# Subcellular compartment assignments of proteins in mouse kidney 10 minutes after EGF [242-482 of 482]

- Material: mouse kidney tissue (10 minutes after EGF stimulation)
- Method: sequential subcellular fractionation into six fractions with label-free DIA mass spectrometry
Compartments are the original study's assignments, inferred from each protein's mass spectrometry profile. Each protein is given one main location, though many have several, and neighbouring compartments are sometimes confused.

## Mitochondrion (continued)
Gene,Protein
Mmut,"Methylmalonyl-CoA mutase, mitochondrial"
Mpc2,Mitochondrial pyruvate carrier 2
Mtif2,"Translation initiation factor IF-2, mitochondrial"
Nadk2,"NAD kinase 2, mitochondrial"
Ndufa10,"NADH dehydrogenase [ubiquinone] 1 alpha subcomplex subunit 10, mitochondrial"
Ndufa2,NADH dehydrogenase [ubiquinone] 1 alpha subcomplex subunit 2
Ndufa3,NADH dehydrogenase [ubiquinone] 1 alpha subcomplex subunit 3
Ndufb3,NADH dehydrogenase [ubiquinone] 1 beta subcomplex subunit 3
Ndufs2,"NADH dehydrogenase [ubiquinone] iron-sulfur protein 2, mitochondrial"
Ndufs4,"NADH dehydrogenase [ubiquinone] iron-sulfur protein 4, mitochondrial"
Ndufs6,"NADH dehydrogenase [ubiquinone] iron-sulfur protein 6, mitochondrial"
Ndufs7,"NADH dehydrogenase [ubiquinone] iron-sulfur protein 7, mitochondrial"
Ndufs8,"NADH dehydrogenase [ubiquinone] iron-sulfur protein 8, mitochondrial"
Ndufv2,"NADH dehydrogenase [ubiquinone] flavoprotein 2, mitochondrial"
Oat,"Ornithine aminotransferase, mitochondrial"
Ogdh,2-oxoglutarate dehydrogenase complex component E1
Oxct1,"Succinyl-CoA:3-ketoacid coenzyme A transferase 1, mitochondrial"
Pck2,"Phosphoenolpyruvate carboxykinase [GTP], mitochondrial"
Pdhx,"Pyruvate dehydrogenase protein X component, mitochondrial"
Pdk1,"[Pyruvate dehydrogenase (acetyl-transferring)] kinase isozyme 1, mitochondrial"
Pdk3,"[Pyruvate dehydrogenase (acetyl-transferring)] kinase isozyme 3, mitochondrial"
Pdp1,"[Pyruvate dehydrogenase [acetyl-transferring]]-phosphatase 1, mitochondrial"
Pitrm1,"Presequence protease, mitochondrial"
Pmpca,Mitochondrial-processing peptidase subunit alpha
Pmpcb,Mitochondrial-processing peptidase subunit beta
Polrmt,"DNA-directed RNA polymerase, mitochondrial"
Ppif,"Peptidyl-prolyl cis-trans isomerase F, mitochondrial"
Rars2,"Probable arginine--tRNA ligase, mitochondrial"
Sco2,"Protein SCO2 homolog, mitochondrial"
Sdha,"Succinate dehydrogenase [ubiquinone] flavoprotein subunit, mitochondrial"
Slc25a1,"Tricarboxylate transport protein, mitochondrial"
Slc25a24,Mitochondrial adenyl nucleotide antiporter SLC25A24
Sqor,"Sulfide:quinone oxidoreductase, mitochondrial"
Suclg1,"Succinate--CoA ligase [ADP/GDP-forming] subunit alpha, mitochondrial"
Timm10,Mitochondrial import inner membrane translocase subunit Tim10
Timm13,Mitochondrial import inner membrane translocase subunit Tim13
Timm17b,Mitochondrial import inner membrane translocase subunit Tim17-B
Timm44,Mitochondrial import inner membrane translocase subunit TIM44
Timm50,Mitochondrial import inner membrane translocase subunit TIM50
Timm8b,Mitochondrial import inner membrane translocase subunit Tim8 B
Timm9,Mitochondrial import inner membrane translocase subunit Tim9
Tomm40,Mitochondrial import receptor subunit TOM40 homolog
Tomm70,Mitochondrial import receptor subunit TOM70
Tsfm,"Elongation factor Ts, mitochondrial"
Tufm,"Elongation factor Tu, mitochondrial"
Uqcrc1,"Cytochrome b-c1 complex subunit 1, mitochondrial"
Uqcrc2,"Cytochrome b-c1 complex subunit 2, mitochondrial"
Uqcrfs1,"Cytochrome b-c1 complex subunit Rieske, mitochondrial"

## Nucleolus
Gene,Protein
Ddx21,Nucleolar RNA helicase 2
Ddx50,ATP-dependent RNA helicase DDX50
Nat10,RNA cytidine acetyltransferase
Noc2l,Nucleolar complex protein 2 homolog
Nop56,Nucleolar protein 56
Nvl,Nuclear valosin-containing protein-like
Pspc1,Paraspeckle component 1
Sin3a,Paired amphipathic helix protein Sin3a
Top1,DNA topoisomerase 1

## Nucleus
Gene name,Description
Brd3,Bromodomain-containing protein 3
Cdkn2aip,CDKN2A-interacting protein
Ctcf,Transcriptional repressor CTCF
Foxk1,Forkhead box protein K1
Gatad2a,Transcriptional repressor p66 alpha
Gatad2b,Transcriptional repressor p66-beta
Gtf2f2,General transcription factor IIF subunit 2
H1-0,Histone H1.0
H1-5,Histone H1.5
H4c1,Histone H4
Hp1bp3,Heterochromatin protein 1-binding protein 3
Kdm1a,Lysine-specific histone demethylase 1A
Kdm3b,Lysine-specific demethylase 3B
Lemd3,Inner nuclear membrane protein Man1
Lmna,Prelamin-A/C
Lmnb1,Lamin-B1
Lmnb2,Lamin-B2
Mta2,Metastasis-associated protein MTA2
Nup155,Nuclear pore complex protein Nup155
Nup93,Nuclear pore complex protein Nup93
Pds5a,Sister chromatid cohesion protein PDS5 homolog A
Pds5b,Sister chromatid cohesion protein PDS5 homolog B
Polr2a,DNA-directed RNA polymerase II subunit RPB1
Psip1,PC4 and SFRS1-interacting protein
Rad21,Double-strand-break repair protein rad21 homolog
Rfc3,Replication factor C subunit 3
Rfc5,Replication factor C subunit 5
Smarca5,SWI/SNF-related matrix-associated actin-dependent regulator of chromatin subfamily A member 5
Smarcc1,SWI/SNF complex subunit SMARCC1
Snu13,NHP2-like protein 1
Snw1,SNW domain-containing protein 1
Tcea1,Transcription elongation factor A protein 1
Terf2,Telomeric repeat-binding factor 2
Thoc1,THO complex subunit 1
Thoc5,THO complex subunit 5 homolog

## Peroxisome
Gene,Description
Acot8,Acyl-coenzyme A thioesterase 8
Acox1,Peroxisomal acyl-coenzyme A oxidase 1
Acox3,Peroxisomal acyl-coenzyme A oxidase 3
Agps,"Alkyldihydroxyacetonephosphate synthase, peroxisomal"
Crot,Peroxisomal carnitine O-octanoyltransferase
Decr2,"Peroxisomal 2,4-dienoyl-CoA reductase [(3E)-enoyl-CoA-producing]"
Ehhadh,Peroxisomal bifunctional enzyme
Far1,Fatty acyl-CoA reductase 1
Hsd17b4,Peroxisomal multifunctional enzyme type 2
Lonp2,"Lon protease homolog 2, peroxisomal"
Pecr,Peroxisomal trans-2-enoyl-CoA reductase
Pex1,Peroxisomal ATPase PEX1
Pex11b,Peroxisomal membrane protein 11B
Pex14,Peroxisomal membrane protein PEX14
Pex6,Peroxisomal ATPase PEX6
Phyh,"Phytanoyl-CoA dioxygenase, peroxisomal"
Pxmp2,Peroxisomal membrane protein 2
Pxmp4,Peroxisomal membrane protein 4
Slc25a17,Peroxisomal membrane protein PMP34

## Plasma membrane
Gene,Protein
Adam17,Disintegrin and metalloproteinase domain-containing protein 17
Atp1a1,Sodium/potassium-transporting ATPase subunit alpha-1
Atp1b1,Sodium/potassium-transporting ATPase subunit beta-1
Bcam,Basal cell adhesion molecule
Cd151,CD151 antigen
Cdh2,Cadherin-2
Cnp,"2',3'-cyclic-nucleotide 3'-phosphodiesterase"
Cpd,Carboxypeptidase D
Cpm,Carboxypeptidase M
Ctnnb1,Catenin beta-1
Flot1,Flotillin-1
Flot2,Flotillin-2
Gnai3,Guanine nucleotide-binding protein G(i) subunit alpha-3
Icam1,Intercellular adhesion molecule 1
Itga2,Integrin alpha-2
Itga5,Integrin alpha-5
Itga6,Integrin alpha-6
Itgb1,Integrin beta-1
Itgb5,Integrin beta-5
L1cam,Neural cell adhesion molecule L1
Lnpep,Leucyl-cystinyl aminopeptidase
Mrc2,C-type mannose receptor 2
Myadm,Myeloid-associated differentiation marker
Nectin2,Nectin-2
Negr1,Neuronal growth regulator 1
Nptn,Neuroplastin
Nrp1,Neuropilin-1
Nt5e,5'-nucleotidase
Pkp4,Plakophilin-4
Plp2,Proteolipid protein 2
Plxna1,Plexin-A1
Ptprk,Receptor-type tyrosine-protein phosphatase kappa
Ralb,Ras-related protein Ral-B
Rhog,Rho-related GTP-binding protein RhoG
Slc2a1,"Solute carrier family 2, facilitated glucose transporter member 1"
Slc39a6,Zinc transporter ZIP6
Snap23,Synaptosomal-associated protein 23
Stom,Stomatin
Stx4,Syntaxin-4

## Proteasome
Symbol,Description
Psma1,Proteasome subunit alpha type-1
Psma2,Proteasome subunit alpha type-2
Psma4,Proteasome subunit alpha type-4
Psma5,Proteasome subunit alpha type-5
Psma6,Proteasome subunit alpha type-6
Psma7,Proteasome subunit alpha type-7
Psmb1,Proteasome subunit beta type-1
Psmb2,Proteasome subunit beta type-2
Psmb3,Proteasome subunit beta type-3
Psmb4,Proteasome subunit beta type-4
Psmb6,Proteasome subunit beta type-6
Psmb7,Proteasome subunit beta type-7
Psmb8,Proteasome subunit beta type-8
Psmc1,26S proteasome regulatory subunit 4
Psmc2,26S proteasome regulatory subunit 7
Psmc4,26S proteasome regulatory subunit 6B
Psmd1,26S proteasome non-ATPase regulatory subunit 1
Psmd10,26S proteasome non-ATPase regulatory subunit 10
Psmd11,26S proteasome non-ATPase regulatory subunit 11
Psmd12,26S proteasome non-ATPase regulatory subunit 12
Psmd13,26S proteasome non-ATPase regulatory subunit 13
Psmd14,26S proteasome non-ATPase regulatory subunit 14
Psmd2,26S proteasome non-ATPase regulatory subunit 2
Psmd3,26S proteasome non-ATPase regulatory subunit 3
Psmd4,26S proteasome non-ATPase regulatory subunit 4
Psmd6,26S proteasome non-ATPase regulatory subunit 6
Psmd7,26S proteasome non-ATPase regulatory subunit 7
Psmd8,26S proteasome non-ATPase regulatory subunit 8
Psme1,Proteasome activator complex subunit 1
Psme2,Proteasome activator complex subunit 2
Psme3,Proteasome activator complex subunit 3

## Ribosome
Symbol,Protein name,Note
Rpl10,Large ribosomal subunit protein uL16,
Rpl10a,Large ribosomal subunit protein uL1,
Rpl12,Large ribosomal subunit protein uL11,
Rpl13,Large ribosomal subunit protein eL13,
Rpl14,Large ribosomal subunit protein eL14,
Rpl15,Large ribosomal subunit protein eL15,
Rpl18,Large ribosomal subunit protein eL18,
Rpl18a,Large ribosomal subunit protein eL20,
Rpl19,Large ribosomal subunit protein eL19,
Rpl21,Large ribosomal subunit protein eL21,
Rpl22,Large ribosomal subunit protein eL22,
Rpl23,Large ribosomal subunit protein uL14,
Rpl23a,Large ribosomal subunit protein uL23,
Rpl24,Large ribosomal subunit protein eL24,
Rpl27,Large ribosomal subunit protein eL27,
Rpl27a,Large ribosomal subunit protein uL15,
Rpl28,Large ribosomal subunit protein eL28,
Rpl3,Large ribosomal subunit protein uL3,
Rpl30,Large ribosomal subunit protein eL30,
Rpl31,Large ribosomal subunit protein eL31,
Rpl32,Large ribosomal subunit protein eL32,
Rpl34,Large ribosomal subunit protein eL34,
Rpl35,Large ribosomal subunit protein uL29,
Rpl35a,Large ribosomal subunit protein eL33,
Rpl36,Large ribosomal subunit protein eL36,
Rpl37a,Large ribosomal subunit protein eL43,
Rpl38,Large ribosomal subunit protein eL38,
Rpl4,Large ribosomal subunit protein uL4,
Rpl5,Large ribosomal subunit protein uL18,
Rpl6,Large ribosomal subunit protein eL6,
Rpl7,Large ribosomal subunit protein uL30,
Rpl7a,Large ribosomal subunit protein eL8,
Rpl8,Large ribosomal subunit protein uL2,
Rplp0,Large ribosomal subunit protein uL10,
Rplp2,Large ribosomal subunit protein P2,
Rps11,Small ribosomal subunit protein uS17,
Rps12,Small ribosomal subunit protein eS12,UniProt gives nucleus and nucleolus
Rps13,Small ribosomal subunit protein uS15,
Rps14,Small ribosomal subunit protein uS11,
Rps15,Small ribosomal subunit protein uS19,
Rps15a,Small ribosomal subunit protein uS8,
Rps16,Small ribosomal subunit protein uS9,
Rps19,Small ribosomal subunit protein eS19,
Rps2,Small ribosomal subunit protein uS5,
Rps20,Small ribosomal subunit protein uS10,
Rps21,Small ribosomal subunit protein eS21,
Rps23,Small ribosomal subunit protein uS12,
Rps25,Small ribosomal subunit protein eS25,
Rps26,Small ribosomal subunit protein eS26,
Rps27,Small ribosomal subunit protein eS27,
Rps28,Small ribosomal subunit protein eS28,
Rps29,Small ribosomal subunit protein uS14,
Rps3,Small ribosomal subunit protein uS3,
Rps3a,Small ribosomal subunit protein eS1,
Rps4x,Small ribosomal subunit protein eS4,
Rps5,Small ribosomal subunit protein uS7,
Rps6,Small ribosomal subunit protein eS6,
Rps8,Small ribosomal subunit protein eS8,
Rps9,Small ribosomal subunit protein uS4,
Rpsa,Small ribosomal subunit protein uS2,